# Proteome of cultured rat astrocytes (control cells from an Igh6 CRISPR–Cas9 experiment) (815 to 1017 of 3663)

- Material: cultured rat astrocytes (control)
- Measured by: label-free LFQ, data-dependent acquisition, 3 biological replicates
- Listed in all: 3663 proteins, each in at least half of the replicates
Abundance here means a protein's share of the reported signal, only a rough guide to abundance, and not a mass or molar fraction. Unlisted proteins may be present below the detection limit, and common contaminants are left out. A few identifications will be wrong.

815. Nup205 – Nucleoporin 205 [D4A7R3] | 0.019%
816. Ppp1r7 – Protein phosphatase 1 regulatory subunit 7 [Q5HZV9] | 0.019%
817. Puf60 – Poly(U)-binding-splicing factor PUF60 [Q9WV25] | 0.019%
818. Erap1 – Endoplasmic reticulum aminopeptidase 1 [Q9JJ22] | 0.019%
819. Elp1 – Elongator complex protein 1 [Q8VHU4] | 0.019%
820. Cyb5a – Cytochrome b5 [P00173] | 0.019%
821. Rtca – RNA 3'-terminal phosphate cyclase [Q68FS8] | 0.019%
822. Khdrbs1 – KH domain-containing, RNA-binding, signal transduction-associated protein 1 [Q91V33] | 0.019%
823. Rpa1 – Replication protein A subunit [A0A0G2KAT3] | 0.019%
824. Atl3 – Atlastin-3 [Q0ZHH6] | 0.019%
825. Snx2 – Sorting nexin-2 [B2RYP4] | 0.019%
826. Gfpt1 – Glutamine--fructose-6-phosphate aminotransferase [isomerizing] 1 [P82808] | 0.019%
827. Napa – Alpha-soluble NSF attachment protein [P54921] | 0.019%
828. Usp9x – Ubiquitin carboxyl-terminal hydrolase [A0A0G2K2C7] | 0.019%
829. Anxa7 – Annexin [Q8VIN2] | 0.019%
830. Ap2a1 – AP-2 complex subunit alpha [D3ZUY8] | 0.019%
831. Impa1 – Inositol monophosphatase 1 [P97697] | 0.019%
832. Cnot1 – CCR4-NOT transcription complex, subunit 1 [G3V7M0] | 0.019%
833. Smarca4 – SWI/SNF-related matrix-associated actin-dependent regulator of chromatin subfamily A member 4 [Q8K1P7] | 0.019%
834. Myadm – Myeloid-associated differentiation marker [Q6VBQ5] | 0.019%
835. Nsun2 – tRNA (cytosine(34)-C(5))-methyltransferase [D4A3S8] | 0.019%
836. Ube2k – Ubiquitin-conjugating enzyme E2K [D3ZXS8] | 0.019%
837. Xrn2 – 5'-3' exoribonuclease [D4A914] | 0.019%
838. U2af1l4 – Splicing factor U2AF 26 kDa subunit [Q7TP17] | 0.019%
839. Sf3a3 – Splicing factor 3a, subunit 3 [Q4KLI7] | 0.019%
840. Lct – Lactase/phlorizin hydrolase [Q02401] | 0.019%, detected in 2 of 3
841. Fh – Fumarate hydratase, mitochondrial [P14408] | 0.019%
842. Tsn – Translin [Q71SY3] | 0.019%
843. Oplah – 5-oxoprolinase [P97608] | 0.019%
844. Nomo1 – Nodal modulator 1 [D3ZSA9] | 0.019%
845. Pdcd6 – Programmed cell death protein 6 [G3V7W1] | 0.019%
846. Supt5h – Transcription elongation factor SPT5 [E9PTB2] | 0.019%
847. Dazap1 – DAZ-associated protein 1 [Q4KLZ3] | 0.019%
848. Psmd8 – 26S proteasome non-ATPase regulatory subunit 8 [F1LMQ3] | 0.019%
849. Adk – Adenosine kinase [Q64640] | 0.019%
850. Plod1 – Procollagen-lysine,2-oxoglutarate 5-dioxygenase 1 [Q63321] | 0.019%
851. Hat1 – Histone acetyltransferase type B catalytic subunit [Q5M939] | 0.019%
852. Pfdn2 – Prefoldin subunit 2 [B0BN18] | 0.018%
853. Pitpnb – Phosphatidylinositol transfer protein beta isoform [P53812] | 0.018%
854. Ubqln1 – Ubiquilin-1 [Q9JJP9] | 0.018%
855. Ube2d2/Ube2d3 – Ubiquitin-conjugating enzyme E2 D2 [P62839] | 0.018%, detected in 2 of 3
856. Hnrnpll – Heterogeneous nuclear ribonucleoprotein L-like [D4A3E1] | 0.018%
857. Csde1 – Cold shock domain-containing protein E1 [P18395] | 0.018%
858. Ddah1 – N(G),N(G)-dimethylarginine dimethylaminohydrolase 1 [O08557] | 0.018%
859. Fxr1 – RNA-binding protein FXR1 [Q5XI81] | 0.018%
860. Aco1 – Cytoplasmic aconitate hydratase [Q63270] | 0.018%
861. Fhl1 – Four and a half LIM domains protein 1 [Q9WUH4] | 0.018%
862. Gdi1 – Rab GDP dissociation inhibitor alpha [P50398] | 0.018%
863. Ap2m1 – AP-2 complex subunit mu [P84092] | 0.018%
864. Pbdc1 – Polysaccharide biosynthesis domain containing 1 [G3V6C3] | 0.018%
865. Eif2a – Eukaryotic translation initiation factor 2A [D3ZUV3] | 0.018%
866. Ranbp2 – E3 SUMO-protein ligase RanBP2 [M0R3M4] | 0.018%
867. Snrpd2 – Small nuclear ribonucleoprotein Sm D2 [B5DES0] | 0.018%
868. Cpne1 – Copine-1 [D4A1R8] | 0.018%
869. Hk1 – Hexokinase-1 [P05708] | 0.018%
870. Dnm2 – Dynamin-2 [P39052] | 0.018%
871. Ppat – Amidophosphoribosyltransferase [P35433] | 0.018%
872. Hcfc1 – Host cell factor 1 [D3ZN95] | 0.018%
873. Lxn – Latexin [Q64361] | 0.018%
874. Usp14 – Ubiquitin carboxyl-terminal hydrolase [A0A0G2JVV5] | 0.018%
875. Cdc5l – Cell division cycle 5-like protein [O08837] | 0.018%
876. Nup155 – Nuclear pore complex protein Nup155 [P37199] | 0.018%
877. Psmd14 [Q4V8E2] | 0.018%
878. Sec61b [B2RZD1] | 0.018%
879. Blvrb [B5DF65] | 0.018%
880. Pds5b – Sister chromatid cohesion protein PDS5 homolog B [Q6TRW4] | 0.018%
881. Skp1 – S-phase kinase-associated protein 1 [Q6PEC4] | 0.017%
882. Pea15 – Astrocytic phosphoprotein PEA-15 [Q5U318] | 0.017%
883. Nudt21 – Cleavage and polyadenylation specificity factor subunit 5 [Q4KM65] | 0.017%
884. Cnn2 – Calponin [D3ZRX9] | 0.017%
885. Baz1b [G3V661] | 0.017%
886. Rbm8a – RNA-binding protein 8A [Q27W01] | 0.017%
887. Creld2 – Protein disulfide isomerase Creld2 [Q4G063] | 0.017%
888. Atxn2l – Atxn2l protein [B3DMA1] | 0.017%
889. Fkbp1a – Peptidyl-prolyl cis-trans isomerase FKBP1A [Q62658] | 0.017%
890. Pspc1 – Paraspeckle component 1 [Q4KLH4] | 0.017%
891. Glipr2 – GLI pathogenesis-related 2 [F1M5V2] | 0.017%
892. Tm9sf2 – Transmembrane 9 superfamily member 2 [Q66HG5] | 0.017%
893. Adh5 – Alcohol dehydrogenase class-3 [P12711] | 0.017%
894. Eif5 – Eukaryotic translation initiation factor 5 [Q07205] | 0.017%
895. Ccar2 – Cell cycle and apoptosis regulator 2 [F1LM55] | 0.017%
896. Pgm3 – Phosphoacetylglucosamine mutase [B2RYN0] | 0.017%
897. Colgalt1 [B1H282] | 0.017%
898. Scyl1 – N-terminal kinase-like protein [Q5M9F8] | 0.017%
899. Rps23 – Small ribosomal subunit protein uS12 [P62268] | 0.017%
900. Aldh16a1 – Aldehyde dehydrogenase family 16 member A1 [Q3T1L0] | 0.017%
901. Hsd17b10 – 3-hydroxyacyl-CoA dehydrogenase type-2 [O70351] | 0.017%
902. Scfd1 – Sec1 family domain-containing protein 1 [Q62991] | 0.017%
903. Ptk7 [D3ZHG3] | 0.017%
904. RT1.Al – MHC class Ia protein [O19446] | 0.017%
905. Dkc1 – H/ACA ribonucleoprotein complex subunit DKC1 [P40615] | 0.017%
906. Eif1ax – Eukaryotic translation initiation factor 4C [B5DF60] | 0.017%
907. Cyc1 – Cytochrome c-1 [D3ZFQ8] | 0.017%
908. Capn1 – Calpain-1 catalytic subunit [P97571] | 0.017%
909. P3h1 – Prolyl 3-hydroxylase 1 [Q9R1J8] | 0.017%
910. Adgrg1 – Adhesion G-protein coupled receptor G1 [Q8K3V3] | 0.017%, detected in 2 of 3
911. Gcc2 – GRIP and coiled-coil domain-containing protein 2 [D3ZZL9] | 0.017%
912. Ssr4 – Translocon-associated protein subunit delta [Q07984] | 0.016%
913. Edc4 – Enhancer of mRNA-decapping protein 4 [Q3ZAV8] | 0.016%
914. Smc1a – Structural maintenance of chromosomes protein 1A [Q9Z1M9] | 0.016%
915. Cttn – Src substrate cortactin [Q66HL2] | 0.016%
916. Pitpna – Phosphatidylinositol transfer protein alpha isoform [P16446] | 0.016%
917. Snrpa1 – Small nuclear ribonucleoprotein polypeptide A' [D3ZZR5] | 0.016%
918. Huwe1 – HECT, UBA and WWE domain containing E3 ubiquitin protein ligase 1 [A0A0G2JVW5] | 0.016%
919. Parva – Alpha-parvin [Q9HB97] | 0.016%
920. Sh3gl1 – Endophilin-A2 [O35964] | 0.016%
921. Rsl1d1 – Ribosomal L1 domain-containing protein 1 [A0A0G2JY68] | 0.016%
922. Mfge8 – Lactadherin [P70490] | 0.016%
923. Cmpk1 – UMP-CMP kinase [Q4KM73] | 0.016%
924. Smc4 – Structural maintenance of chromosomes protein [F1MAD9] | 0.016%
925. Pdcd5 – Programmed cell death protein 5 [D4ADF5] | 0.016%
926. Crip2 – Cysteine-rich protein 2 [P36201] | 0.016%
927. Slc25a11 – Mitochondrial 2-oxoglutarate/malate carrier protein [P97700] | 0.016%
928. Cpsf6 – Cleavage and polyadenylation specificity factor subunit 6 [D3ZPL1] | 0.016%
929. Dynlt1 – Dynein light chain Tctex-type 1 [Q9Z336] | 0.016%
930. Ktn1 – Kinectin 1 [D4A4Z9] | 0.016%
931. Cfl2 – Cofilin 2 [M0RC65] | 0.016%
932. Tfg – RCG52996, isoform CRA_a [Q6AYR1] | 0.016%
933. ifitm3 – Interferon-induced transmembrane protein 3 [P26376] | 0.016%
934. Myh14 – Myosin heavy chain 14 [F1LNF0] | 0.016%
935. Dab2 – Disabled homolog 2 [O88797] | 0.016%
936. Pgls – 6-phosphogluconolactonase [P85971] | 0.016%
937. Chchd2 [Q5BJB3] | 0.016%
938. Acp1 – Low molecular weight phosphotyrosine protein phosphatase [P41498] | 0.016%
939. Tubb2a – Tubulin beta-2A chain [P85108] | 0.016%
940. Dynlrb1 – Dynein light chain roadblock-type 1 [P62628] | 0.016%
941. Pycr2 – Pyrroline-5-carboxylate reductase 2 [Q6AY23] | 0.016%
942. Hdgf – Hepatoma-derived growth factor [Q8VHK7] | 0.016%
943. Itga3 – Integrin alpha-3 [D3ZCG9] | 0.016%
944. Hgs – Hepatocyte growth factor-regulated tyrosine kinase substrate [Q9JJ50] | 0.016%
945. Glrx3 – Glutaredoxin-3 [Q9JLZ1] | 0.016%
946. Klc1 – Kinesin light chain 1 [P37285] | 0.015%
947. Mapk3 – Mitogen-activated protein kinase 3 [P21708] | 0.015%
948. Nutf2 – Nuclear transport factor 2 [P61972] | 0.015%
949. Prmt5 – Protein arginine N-methyltransferase 5 [D4A0E8] | 0.015%
950. Lrpap1 – Alpha-2-macroglobulin receptor-associated protein [Q99068] | 0.015%
951. Prkar2a – cAMP-dependent protein kinase type II-alpha regulatory subunit [P12368] | 0.015%
952. Elp3 – Elongator complex protein 3 [D4ACM1] | 0.015%
953. Eci1 – Enoyl-CoA delta isomerase 1, mitochondrial [P23965] | 0.015%
954. Fstl1 – Follistatin-related protein 1 [Q62632] | 0.015%
955. Gsto1 – Glutathione S-transferase omega-1 [Q9Z339] | 0.015%
956. Sar1a – small monomeric GTPase [Q6AY18] | 0.015%
957. Poglut3 – Protein O-glucosyltransferase 3 [Q566E5] | 0.015%
958. Top1 – DNA topoisomerase 1 [Q9WUL0] | 0.015%
959. Cyp51a1 – Lanosterol 14-alpha demethylase [Q64654] | 0.015%
960. Adpgk – ADP-dependent glucokinase [G3V784] | 0.015%
961. Eloc – Elongin-C [P83941] | 0.015%
962. Ahcyl1 – S-adenosylhomocysteine hydrolase-like protein 1 [B5DFN2] | 0.015%
963. Ppm1g – Protein phosphatase 1G [F1LNI5] | 0.015%
964. Farsa – Phenylalanine--tRNA ligase alpha subunit [Q505J8] | 0.015%
965. Rab18 – Ras-related protein Rab-18 [Q5EB77] | 0.015%
966. Apeh – Acylamino-acid-releasing enzyme [P13676] | 0.015%
967. Ap3b1 – AP-3 complex subunit beta [D3ZIF5] | 0.015%
968. Vrk1 – Serine/threonine-protein kinase VRK1 [Q6AYA2] | 0.015%
969. Marcks – Myristoylated alanine-rich C-kinase substrate [P30009] | 0.015%
970. Akr1b8 [Q91W30] | 0.015%
971. Vps4b – vesicle-fusing ATPase [Q4KLL7] | 0.015%
972. Rab1b – Ras-related protein Rab-1B [P10536] | 0.015%
973. Ube4b – Ubiquitin conjugation factor E4 [F1M8V2] | 0.015%
974. Q38PG1 – AHNAK 1 | 0.015%
975. Capns1 – Calpain small subunit 1 [Q64537] | 0.015%
976. Snrnp40 – U5 small nuclear ribonucleoprotein 40 kDa protein [D4A944] | 0.015%
977. Srsf2 – Serine/arginine-rich splicing factor 2 [Q6PDU1] | 0.015%
978. Sae1 – SUMO-activating enzyme subunit 1 [Q6AXQ0] | 0.015%
979. Usp10 – Ubiquitin carboxyl-terminal hydrolase 10 [Q3KR59] | 0.015%
980. Srprb – Signal recognition particle receptor subunit beta [Q4FZX7] | 0.015%
981. Kpna6 – Importin subunit alpha [Q56R15] | 0.015%
982. Prpf6 – Pre-mRNA-processing factor 6 [A1A5S1] | 0.015%
983. Alad – Delta-aminolevulinic acid dehydratase [P06214] | 0.015%
984. Mtrex – Exosome RNA helicase MTR4 [D4AE49] | 0.015%
985. G6pc – Amine oxidase [Q7TP38] | 0.015%
986. Ubap2 – Ubiquitin-associated protein 2 [A0A0G2JYD1] | 0.015%
987. Emc1 – ER membrane protein complex subunit 1 [D4A994] | 0.015%
988. Ostf1 – Osteoclast-stimulating factor 1 [Q6P686] | 0.015%
989. Pfkl – ATP-dependent 6-phosphofructokinase, liver type [P30835] | 0.015%
990. Pgrmc2 – Membrane-associated progesterone receptor component 2 [Q5XIU9] | 0.015%
991. Psme2 – Proteasome activator complex subunit 2 [Q63798] | 0.014%
992. Acad9 – Complex I assembly factor ACAD9, mitochondrial [B1WC61] | 0.014%
993. Itsn1 – Intersectin-1 [Q9WVE9] | 0.014%
994. Lamp1 – Lysosome-associated membrane glycoprotein 1 [P14562] | 0.014%
995. Qki – KH domain-containing RNA-binding protein QKI [Q91XU1] | 0.014%
996. Ptpn11 – Tyrosine-protein phosphatase non-receptor type 11 [P41499] | 0.014%
997. Stoml2 – Stomatin-like protein 2, mitochondrial [Q4FZT0] | 0.014%
998. Itgav – Integrin subunit alpha V [F1LZX9] | 0.014%
999. Pcolce – Procollagen C-endopeptidase enhancer 1 [O08628] | 0.014%
1000. Itgb3 – Integrin beta-3 [Q8R2H2] | 0.014%
1001. Tbc1d15 – TBC1 domain family, member 15 [F7EZ89] | 0.014%
1002. Gls – Glutaminase kidney isoform, mitochondrial [P13264] | 0.014%
1003. Ykt6 – Synaptobrevin homolog YKT6 [Q5EGY4] | 0.014%
1004. Ptgr1 – Prostaglandin reductase 1 [P97584] | 0.014%
1005. Mlec – Malectin [Q5FVQ4] | 0.014%
1006. Sh3bgrl – SH3 domain-binding glutamic acid-rich-like protein [B5DFD8] | 0.014%
1007. Icam1 – Intercellular adhesion molecule 1 [Q00238] | 0.014%
1008. Ndufa4 [B2RZD6] | 0.014%
1009. Trip4 – Activating signal cointegrator 1 [B5DEP5] | 0.014%
1010. rt1-E – MHC class I RT1.E [Q31267] | 0.014%
1011. Rpl32 – Large ribosomal subunit protein eL32 [P62912] | 0.014%
1012. Crkl – Crk-like protein [Q5U2U2] | 0.014%
1013. Sec63 – Translocation protein SEC63 homolog [D4A2Z6] | 0.014%
1014. Sarnp – SAP domain-containing ribonucleoprotein [Q498U4] | 0.014%
1015. Tmx1 – Thioredoxin-related transmembrane protein 1 [Q52KJ9] | 0.014%
1016. Arl8b – ADP-ribosylation factor-like protein 8B [Q66HA6] | 0.014%
1017. Atp5me – ATP synthase F(0) complex subunit e, mitochondrial [P29419] | 0.014%